Sus scrofa PDK4 – pyruvate dehydrogenase kinase 4 [ENSSSCP00000066529.1]

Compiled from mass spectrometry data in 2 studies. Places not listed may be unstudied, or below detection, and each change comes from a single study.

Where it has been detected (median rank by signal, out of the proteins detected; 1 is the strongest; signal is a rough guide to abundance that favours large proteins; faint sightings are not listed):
- heart left ventricle  no. 920 of 3500 (1 study)
- longissimus dorsi muscle  no. 2100 of 5100 (1 study)

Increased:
- longissimus dorsi muscle of small-body Lijiang pigs | 6 months vs 0 months old, small-body Lijiang pigs | 3.2× (n=3)